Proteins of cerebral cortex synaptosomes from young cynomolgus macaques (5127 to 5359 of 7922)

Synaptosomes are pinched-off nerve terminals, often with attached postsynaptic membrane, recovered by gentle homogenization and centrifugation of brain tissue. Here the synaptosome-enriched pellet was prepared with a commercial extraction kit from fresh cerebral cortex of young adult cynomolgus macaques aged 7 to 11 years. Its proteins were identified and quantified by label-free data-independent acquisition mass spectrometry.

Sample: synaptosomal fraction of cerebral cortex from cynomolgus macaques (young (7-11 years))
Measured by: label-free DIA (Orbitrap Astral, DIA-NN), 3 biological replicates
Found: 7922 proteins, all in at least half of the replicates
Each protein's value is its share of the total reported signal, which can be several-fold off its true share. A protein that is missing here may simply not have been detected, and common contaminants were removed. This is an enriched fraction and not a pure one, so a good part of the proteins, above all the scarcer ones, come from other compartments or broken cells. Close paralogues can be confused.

GPSM2 (G protein signaling modulator 2) [G7NV46]: 8.5 ppm; STOX2 (Storkhead-box protein 2) [Q95K63]: 8.5 ppm; DHRS7 (Dehydrogenase/reductase 7) [A0A2K5UUY5]: 8.5 ppm; GPKOW (G-patch domain and KOW motifs-containing protein) [G7Q2P7]: 8.5 ppm; RHOBTB3 (Rho related BTB domain containing 3) [A0A2K5VH03]: 8.5 ppm; TUBB1 (Tubulin beta chain) [G7PFR8]: 8.4 ppm; MINDY2 (Ubiquitin carboxyl-terminal hydrolase) [A0A2K5V6J1]: 8.4 ppm; UBE2E3 (E2 ubiquitin-conjugating enzyme) [I7G5F9]: 8.4 ppm; PARVA (Parvin alpha) [A0A2K5TN80]: 8.4 ppm; GLDC (glycine dehydrogenase (aminomethyl-transferring)) [A0A2K5X5B0]: 8.4 ppm; CYBB (Cytochrome b-245 heavy chain) [G7Q2H9]: 8.4 ppm; ZSCAN32 (Zinc finger and SCAN domain containing 32) [A0A2K5TTN5]: 8.4 ppm; DCUN1D3 (DCN1-like protein) [A0A7N9IBV2]: 8.4 ppm; EMC3 (ER membrane protein complex subunit 3) [G8F3B3]: 8.4 ppm; ARMH4 (Armadillo like helical domain containing 4) [A0A7N9IGD4]: 8.4 ppm; ARFGAP3 (ADP-ribosylation factor GTPase-activating protein 3) [Q4R4C9]: 8.4 ppm; NDUFAF6 (NADH:ubiquinone oxidoreductase complex assembly factor 6) [A0A2K5TUB7]: 8.4 ppm; SLC35G2 (Solute carrier family 35 member G2) [A0A7N9CMN7]: 8.4 ppm; CTHRC1 (Collagen triple helix repeat containing 1) [A0A2K5VP57]: 8.4 ppm; JAGN1 (Protein jagunal homolog 1) [G8F652]: 8.4 ppm; NRBP2 (Nuclear receptor binding protein 2) [A0A2K5W6J1]: 8.4 ppm.
MX1 (MX dynamin like GTPase 1) [A0A2K5VL98]: 8.4 ppm; TTYH2 (Protein tweety homolog) [A0A2K5WPQ4]: 8.4 ppm; B4GALNT1 (Beta-1,4 N-acetylgalactosaminyltransferase) [G7PIW2]: 8.4 ppm; RAB22A (RAB22A, member RAS oncogene family) [A0A2K5VL94]: 8.4 ppm; ADSS1 (Adenylosuccinate synthetase isozyme 1) [A0A2K5X4G6]: 8.4 ppm; A0A2K5TJC6 (DNA repair protein RAD51 homolog 4): 8.3 ppm; MTHFS (5-formyltetrahydrofolate cyclo-ligase) [A0A2K5V823]: 8.3 ppm; ENTPD6 (Ectonucleoside triphosphate diphosphohydrolase 6) [A0A2K5TSX2]: 8.3 ppm; A0A2K5WAC5 (Uncharacterized protein): 8.3 ppm; MVB12A (Multivesicular body subunit 12A) [A0A7N9IEW3]: 8.3 ppm; TMEM132C (Transmembrane protein 132C) [A0A2K5WG14]: 8.3 ppm; NUDT15 (Nudix hydrolase 15) [A0A2K5VY64]: 8.3 ppm; A0A7N9D0R4 (protein-tyrosine-phosphatase): 8.3 ppm; LETMD1 (LETM1 domain containing 1) [A0A2K5VB03]: 8.3 ppm; TLE3 (TLE family member 3, transcriptional corepressor) [A0A2K5WDC9]: 8.3 ppm; TMEM199 (Macaca fascicularis brain cDNA clone: QflA-21043, similar to human hypothetical protein MGC45714 (MGC45714), mRNA, RefSeq: NM_152464.1) [I7GNH2]: 8.3 ppm; ABCF1 (ATP binding cassette subfamily F member 1) [A0A2K5U733]: 8.3 ppm; NT5C3A (5'-nucleotidase) [A0A7N9C8Q0]: 8.3 ppm; ALKBH4 (AlkB homolog 4, lysine demethylase) [G7P153]: 8.3 ppm; RHBDL3 (Rhomboid-related protein 3) [A0A2K5U5G2]: 8.3 ppm; TMEM178A (Transmembrane protein 178A) [A0A2K5V7K7]: 8.3 ppm.
PPP1R17 (Protein phosphatase 1 regulatory subunit 17) [G7P0G3]: 8.3 ppm; POLR2H (DNA-directed RNA polymerases I, II, and III subunit RPABC3) [G7NYZ5]: 8.3 ppm; MARK3 (non-specific serine/threonine protein kinase) [A0A2K5TVI6]: 8.3 ppm; KLHL26 (Kelch like family member 26) [A0A7N9D248]: 8.2 ppm; ADCK2 (AarF domain containing kinase 2) [A0A2K5UDQ8]: 8.2 ppm; CES1 (Carboxylic ester hydrolase) [A0A7N9CIR7]: 8.2 ppm; FUT11 (Alpha-(1,3)-fucosyltransferase) [A0A2K5WGG2]: 8.2 ppm; RNF40 (E3 ubiquitin-protein ligase BRE1B) [Q4R7K7]: 8.2 ppm; FAM53C (Family with sequence similarity 53 member C) [G7P8E1]: 8.2 ppm; TMEM128 (Transmembrane protein 128) [A0A2K5VEN9]: 8.2 ppm; ARHGEF25 (Rho guanine nucleotide exchange factor 25) [A0A2K5VIF6]: 8.2 ppm; USP4 (Ubiquitin carboxyl-terminal hydrolase) [A0A2K5VFJ0]: 8.2 ppm; CTDNEP1 (protein-serine/threonine phosphatase) [A0A2K5TYH3]: 8.2 ppm; KIF21B (Kinesin family member 21B) [A0A2K5WZ40]: 8.2 ppm; SH3PXD2B (SH3 and PX domains 2B) [A0A2K5TKB5]: 8.2 ppm; SLC6A15 (Transporter) [A0A7N9CBU6]: 8.2 ppm; RNASE1 (pancreatic ribonuclease) [G7P9M4]: 8.2 ppm; NMNAT2 (Nicotinamide/nicotinic acid mononucleotide adenylyltransferase 2) [A0A2K5VI95]: 8.2 ppm; SULT1C4 (Sulfotransferase 1C4) [A0A2K5X3B6]: 8.2 ppm; KCNQ5 (Potassium voltage-gated channel subfamily Q member 5) [A0A2K5W4T1]: 8.2 ppm; PARP3 (Poly [ADP-ribose] polymerase) [A0A2K5V4Z9]: 8.2 ppm.
PLP1 (Myelin proteolipid protein) [Q8HXW7]: 8.2 ppm; POMK (Protein O-mannose kinase) [Q95JJ0]: 8.2 ppm; ATG14 (Autophagy related 14) [A0A2K5U2S3]: 8.2 ppm; MPV17 (Protein Mpv17) [G7PLV9]: 8.2 ppm; GATAD2B (GATA zinc finger domain containing 2B) [G7NUH9]: 8.2 ppm; MDGA1 (MAM domain containing glycosylphosphatidylinositol anchor 1) [A0A2K5VYH6]: 8.2 ppm; INPP4B (Type II inositol 3,4-bisphosphate 4-phosphatase) [Q4R4D7]: 8.2 ppm; SMG7 (Nonsense-mediated mRNA decay factor) [G7NXG4]: 8.2 ppm; A0A7N9CNQ0 (Proline dehydrogenase): 8.2 ppm; MMRN1 (Multimerin 1) [A0A2K5TWD9]: 8.1 ppm; A0A7N9D1K6 (Mannosyltransferase): 8.1 ppm; CCDC184 (Coiled-coil domain containing 184) [A0A7N9CSK0]: 8.1 ppm; ABL2 (Tyrosine-protein kinase) [A0A2K5TT62]: 8.1 ppm; CHN2 (Chimaerin) [A0A2K5V6S1]: 8.1 ppm; KLHDC8B (Kelch domain-containing protein 8B) [G8F681]: 8.1 ppm; ACAD11 (Acyl-CoA dehydrogenase family member 11) [A0A2K5WES4]: 8.1 ppm; PTPN3 (Tyrosine-protein phosphatase non-receptor type) [A0A2K5UB84]: 8.1 ppm; SSH2 (protein-serine/threonine phosphatase) [A0A2K5V7B4]: 8.1 ppm; LAMA4 (Laminin subunit alpha 4) [A0A2K5W4S5]: 8.1 ppm, found in 2 of 3; TAF7 (Transcription initiation factor TFIID subunit 7) [Q4R5A5]: 8.1 ppm; ARHGAP5 (Rho GTPase activating protein 5) [A0A2K5X6Y5]: 8.1 ppm.
UFSP2 (Ufm1-specific protease 2) [A0A2K5VVR1]: 8.1 ppm; GRIK5 (Glutamate receptor) [A0A2K5X208]: 8.1 ppm; UNC45A (Unc-45 myosin chaperone A) [G7P9H1]: 8.1 ppm; TAOK2 (non-specific serine/threonine protein kinase) [G8F539]: 8.1 ppm; CERS6 (Ceramide synthase 6) [A0A7N9DG37]: 8.1 ppm; PSEN1 (Presenilin-1) [Q8HXW5]: 8.1 ppm; PCOLCE (Procollagen C-endopeptidase enhancer) [A0A2K5WMV4]: 8.1 ppm; CFDP1 (Craniofacial development protein 1) [G7Q1N3]: 8.1 ppm; OSGEPL1 (N(6)-L-threonylcarbamoyladenine synthase) [A0A2K5UXY0]: 8.1 ppm; FAIM2 (Protein lifeguard 2) [A0A2K5VJB3]: 8.1 ppm; CEMIP2 (Cell migration inducing hyaluronidase 2) [A0A2K5W3F2]: 8.1 ppm; JPH1 (Junctophilin 1) [A0A2K5X7Z5]: 8.1 ppm; TMEM266 (Transmembrane protein 266) [Q9N0B5]: 8 ppm; A0A7N9I9K3 (Peptidyl-prolyl cis-trans isomerase): 8 ppm; ACSL5 (Long-chain-fatty-acid--CoA ligase) [A0A2K5U7Y6]: 8 ppm, found in 2 of 3; MEGF10 (Multiple EGF like domains 10) [A0A2K5VD65]: 8 ppm; LRBA (LPS responsive beige-like anchor protein) [A0A2K5WE16]: 8 ppm; UBE2J1 (E2 ubiquitin-conjugating enzyme) [G7Q3Q6]: 8 ppm; NEK6 (NEK6-subfamily protein kinase) [G7NWH7]: 8 ppm; ABCA8 (ATP binding cassette subfamily A member 8) [A0A2K5WU12]: 8 ppm; SPOCK3 (SPARC (osteonectin), cwcv and kazal like domains proteoglycan 3) [A0A2K5X528]: 8 ppm.
P4HA1 (Prolyl 4-hydroxylase subunit alpha-1) [A0A2K5USP0]: 8 ppm; TPBG (Trophoblast glycoprotein) [Q4R8Y9]: 8 ppm; DEK (DEK proto-oncogene) [A0A2K5VEL1]: 8 ppm; PIK3CA (phosphatidylinositol-4,5-bisphosphate 3-kinase) [G7NZ32]: 8 ppm; DCUN1D5 (Defective in cullin neddylation 1 domain containing 5) [G7PNK9]: 8 ppm, found in 2 of 3; TBC1D10A (Cytosolic arginine sensor for mTORC1 subunit 1) [A0A2K5W460]: 8 ppm; YES1 (Tyrosine-protein kinase) [A0A2K5W8N8]: 8 ppm; EEF1AKMT1 (EEF1A lysine methyltransferase 1) [A0A2K5VXZ2]: 8 ppm; RAB9A (RAB9A, member RAS oncogene family) [G7Q287]: 8 ppm; PHLPP1 (PH domain and leucine rich repeat protein phosphatase 1) [A0A2K5UES8]: 8 ppm; YAP1 (Yes1 associated transcriptional regulator) [A0A7N9CCU7]: 7.9 ppm; LYN (Tyrosine-protein kinase) [A0A2K5VF55]: 7.9 ppm; AKT2 (non-specific serine/threonine protein kinase) [A0A2K5WA57]: 7.9 ppm; PPIP5K2 (Inositol hexakisphosphate and diphosphoinositol-pentakisphosphate kinase) [A0A2K5V029]: 7.9 ppm; CD2BP2 (CD2 cytoplasmic tail binding protein 2) [A0A2K5WNR8]: 7.9 ppm; BTBD10 (BTB domain containing 10) [A0A2K5TQ85]: 7.9 ppm; GGA2 (Golgi associated, gamma adaptin ear containing, ARF binding protein 2) [A0A2K5V231]: 7.9 ppm; SLC5A6 (Solute carrier family 5 member 6) [A0A2K5UVT9]: 7.9 ppm; RAB38 (Ras-related protein Rab) [A0A7N9CUC6]: 7.9 ppm; STARD3 (StAR-related lipid transfer protein 3) [A0A2K5VBN4]: 7.9 ppm; PON2 (Paraoxonase) [A0A2K5U8J4]: 7.9 ppm.
PWP1 (PWP1 homolog, endonuclein) [A0A2K5TT64]: 7.9 ppm; ATP6V0C (V-type proton ATPase proteolipid subunit) [A0A7N9IEM7]: 7.9 ppm; A0A2K5TNI8 (Ig-like domain-containing protein): 7.9 ppm; LAMA2 (Laminin subunit alpha 2) [A0A2K5X4C3]: 7.9 ppm; VWC2L (von Willebrand factor C domain-containing protein 2-like) [Q95K75]: 7.9 ppm; ECE1 (Endothelin-converting enzyme 1) [A0A2K5VFW0]: 7.9 ppm; PENK (Proenkephalin-A) [A0A2K5UXN5]: 7.8 ppm; CCN3 (CCN family member 3) [A0A2K5ULD7]: 7.8 ppm; MAD1L1 (Mitotic arrest deficient 1 like 1) [A0A2K5WQN7]: 7.8 ppm; IREB2 (Iron-responsive element-binding protein 2) [A0A2K5X545]: 7.8 ppm; PPP2R2B (Serine/threonine-protein phosphatase 2A 55 kDa regulatory subunit B beta isoform) [Q4R8L3]: 7.8 ppm; PDE10A (Phosphodiesterase) [A0A2K5WSJ7]: 7.8 ppm; A0A2K5VDE7 (Uncharacterized protein): 7.8 ppm; TPRKB (TP53RK binding protein) [A0A2K5VHS0]: 7.8 ppm; COG8 (Conserved oligomeric Golgi complex subunit 8) [A0A2K5U545]: 7.8 ppm; MDM1 (Nuclear protein MDM1) [A0A7N9IEW6]: 7.8 ppm; KLHDC4 (Kelch domain containing 4) [A0A2K5X6K6]: 7.8 ppm; A0A7N9CJD7 (Aldehyde dehydrogenase): 7.8 ppm; SPATS2L (Spermatogenesis associated serine rich 2 like) [A0A2K5WA56]: 7.8 ppm; FBLN1 (Fibulin-1) [A0A2K5VCN4]: 7.8 ppm; PGAP4 (Post-GPI attachment to proteins GalNAc transferase 4) [A0A2K5UDR3]: 7.8 ppm.
PTPN1 (Tyrosine-protein phosphatase non-receptor type) [A0A7N9I9Q8]: 7.8 ppm; DCPS (m7GpppX diphosphatase) [A0A7N9CFJ7]: 7.8 ppm; A0A2K5UKQ5 (Uncharacterized protein): 7.8 ppm; A0A2K5WKL5 (Uncharacterized protein): 7.8 ppm; PPT2 (Palmitoyl-protein thioesterase 2) [A0A2K5UHY0]: 7.8 ppm; CERS1 (Ceramide synthase 1) [A0A2K5V8P6]: 7.8 ppm; FAM210B (Family with sequence similarity 210 member B) [A0A7N9CMV6]: 7.8 ppm; NFX1 (Nuclear transcription factor, X-box binding 1) [A0A7N9DBH4]: 7.8 ppm; QflA-14362 (UPF0669 protein C6orf120 homolog) [Q9BGQ6]: 7.7 ppm; A0A7N9I9X4 (Zinc finger protein-like 1): 7.7 ppm; ANKRD49 (Ankyrin repeat domain 49) [A0A2K5WMX9]: 7.7 ppm; NAALAD2 (N-acetylated alpha-linked acidic dipeptidase 2) [A0A2K5WGC8]: 7.7 ppm; A0A2K5X8B0 (Guanine nucleotide-binding protein subunit alpha): 7.7 ppm; FOLR2 (Folate receptor beta) [A0A2K5U042]: 7.7 ppm; USE1 (Vesicle transport protein USE1) [A0A2K5X308]: 7.7 ppm; SYT16 (Synaptotagmin 16) [G7PAH3]: 7.7 ppm; SERPINF1 (Serpin family F member 1) [I7GPF3]: 7.7 ppm; UTRN (Utrophin) [A0A2K5U6J0]: 7.7 ppm; ALDH1L2 (10-formyltetrahydrofolate dehydrogenase) [A0A2K5TJG4]: 7.7 ppm; CHRM3 (Muscarinic acetylcholine receptor) [A0A7N9CAJ4]: 7.7 ppm; CES2 (Carboxylic ester hydrolase) [A0A2K5UXP5]: 7.7 ppm.
DEF8 (Differentially expressed in FDCP 8 homolog) [A0A7N9D2F7]: 7.7 ppm; ANO6 (Anoctamin) [A0A2K5W609]: 7.7 ppm; SLC6A8 (Transporter) [A0A2K5UZW4]: 7.7 ppm; CUTC (Copper homeostasis protein cutC homolog) [G7PDQ4]: 7.7 ppm; KCNJ11 (ATP-sensitive inward rectifier potassium channel 11) [G7PQM5]: 7.7 ppm; CHAT (Choline O-acetyltransferase) [A0A2K5VTI9]: 7.7 ppm; MTHFR (Methylenetetrahydrofolate reductase (NADPH)) [Q60HE5]: 7.7 ppm; HEPH (ferroxidase) [A0A2K5WZ73]: 7.7 ppm; RPRD1B (Regulation of nuclear pre-mRNA domain-containing protein) [G7PGE9]: 7.7 ppm; RAB34 (RAB34, member RAS oncogene family) [A0A2K5TQI8]: 7.7 ppm; FOXG1 (Forkhead box protein G1) [A0A2K5X839]: 7.7 ppm; SYT4 (Synaptotagmin 4) [G7PWP5]: 7.6 ppm; ARHGAP6 (Rho GTPase activating protein 6) [A0A2K5U5N2]: 7.6 ppm; SLC35B2 (Adenosine 3'-phospho 5'-phosphosulfate transporter 1) [A0A2K5WK56]: 7.6 ppm; SCAF4 (SR-related CTD associated factor 8) [A0A2K5WJ37]: 7.6 ppm; RALA (RAS like proto-oncogene A) [G8F2X3]: 7.6 ppm; RRAGD (Ras-related GTP-binding protein) [A0A2K5WKY3]: 7.6 ppm; HPX (Hemopexin) [G7PQV9]: 7.6 ppm; PIGU (Phosphatidylinositol glycan anchor biosynthesis class U) [A0A2K5TJ70]: 7.6 ppm; POLR2J (DNA-directed RNA polymerase RBP11-like dimerisation domain-containing protein) [A0A2K5X258]: 7.6 ppm; PIK3CB (phosphatidylinositol-4,5-bisphosphate 3-kinase) [A0A2K5U1Y5]: 7.6 ppm.
RPS11 (Small ribosomal subunit protein uS17) [P61270]: 7.6 ppm; ERAP1 (Aminopeptidase) [A0A2K5VFR5]: 7.6 ppm; MAEA (E3 ubiquitin-protein transferase MAEA) [Q4R9A8]: 7.6 ppm; SF3A2 (Splicing factor 3a subunit 2) [A0A2K5U0V7]: 7.6 ppm; GOSR1 (Golgi SNAP receptor complex member 1) [A0A7N9DD30]: 7.6 ppm; RPS6KA3 (Ribosomal protein S6 kinase) [A0A7N9CBN5]: 7.6 ppm; DR1 (Protein Dr1) [A0A2K5W2D5]: 7.6 ppm; FBL (Fibrillarin) [A0A2K5VIT8]: 7.6 ppm; FAM135B (Family with sequence similarity 135 member B) [A0A2K5VR07]: 7.6 ppm; SCFD2 (Sec1 family domain containing 2) [A0A2K5VZ06]: 7.6 ppm; ASH2L (ASH2 like, histone lysine methyltransferase complex subunit) [A0A2K5TX24]: 7.5 ppm; NFKB1 (Nuclear factor NF-kappa-B p105 subunit) [A0A2K5TPZ9]: 7.5 ppm; ND4 (NADH-ubiquinone oxidoreductase chain 4) [C3W4Z4]: 7.5 ppm; MCC (MCC regulator of WNT signaling pathway) [A0A7N9CCB5]: 7.5 ppm; IRF3 (Interferon regulatory factor 3) [G8F5X0]: 7.5 ppm; MRPS33 (Small ribosomal subunit protein mS33) [G7P1E3]: 7.5 ppm; DDRGK1 (DDRGK domain-containing protein 1) [A0A7N9CJL6]: 7.5 ppm; PATL1 (Protein PAT1 homolog 1) [A0A2K5WQ26]: 7.5 ppm; DGKQ (Diacylglycerol kinase) [A0A2K5U995]: 7.5 ppm; LTN1 (E3 ubiquitin-protein ligase listerin) [A0A2K5VH10]: 7.5 ppm; NR2C2AP (Nuclear receptor 2C2 associated protein) [A0A2K5VZL4]: 7.5 ppm.
BCO1 (Beta-carotene oxygenase 1) [A0A2K5V9S3]: 7.5 ppm; ART3 (NAD(P)(+)--arginine ADP-ribosyltransferase) [A0A2K5TMJ3]: 7.5 ppm; CAMP (Cathelicidin antimicrobial peptide) [Q1KLX7]: 7.5 ppm; SPHK1 (Sphingosine kinase 1) [A0A2K5V305]: 7.5 ppm; A0A2K5TUV7 (Transmembrane protein 160): 7.5 ppm; RUSC2 (RUN and SH3 domain containing 2) [A0A2K5W7Q4]: 7.5 ppm; ND2 (NADH-ubiquinone oxidoreductase chain 2) [C3W4Y6]: 7.5 ppm; TSPYL5 (TSPY like 5) [A0A2K5US45]: 7.5 ppm; ANKHD1 (Ankyrin repeat and KH domain containing 1) [A0A2K5WYZ1]: 7.5 ppm; RBFOX1 (RNA binding protein fox-1 homolog 1) [Q95KI0]: 7.5 ppm; PLTP (Lipid transfer protein II) [G7PG44]: 7.5 ppm; PTGS1 (Prostaglandin-endoperoxide synthase 1) [A0A2K5WTL0]: 7.5 ppm; RNF170 (E3 ubiquitin-protein ligase RNF170) [A0A2K5UWH0]: 7.4 ppm; DRAP1 (DR1 associated protein 1) [A0A2K5X0V5]: 7.4 ppm; PIGR (Polymeric immunoglobulin receptor) [A0A2K5WMU9]: 7.4 ppm, found in 2 of 3; HHATL (Hedgehog acyltransferase like) [G7NY66]: 7.4 ppm; MZT1 (Mitotic spindle organizing protein 1) [G7PVI0]: 7.4 ppm; GSDME (Gasdermin E) [A0A2K5VUV6]: 7.4 ppm; DPCD (Protein DPCD) [G7PDT2]: 7.4 ppm; ATL3 (Atlastin GTPase 3) [A0A2K5VA76]: 7.4 ppm; A0A7N9CZ28 (Tubulin/FtsZ GTPase domain-containing protein): 7.4 ppm.
TBL1XR1 (TBL1X/Y related 1) [G7NZ35]: 7.4 ppm; PRPF6 (Pre-mRNA-processing factor 6) [A0A7N9CAT0]: 7.4 ppm.